Title: A0A4X1SFP7 – NADH dehydrogenase [ubiquinone] 1 alpha subcomplex subunit 2, Sus scrofa

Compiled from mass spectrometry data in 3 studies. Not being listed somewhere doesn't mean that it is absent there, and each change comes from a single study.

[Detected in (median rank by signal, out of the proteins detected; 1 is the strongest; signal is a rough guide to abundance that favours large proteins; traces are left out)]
heart [#520 of 1400 (1 study)]
vocal fold [#750 of 1600 (1 study)]
pituitary gland [#2100 of 6400 (1 study)]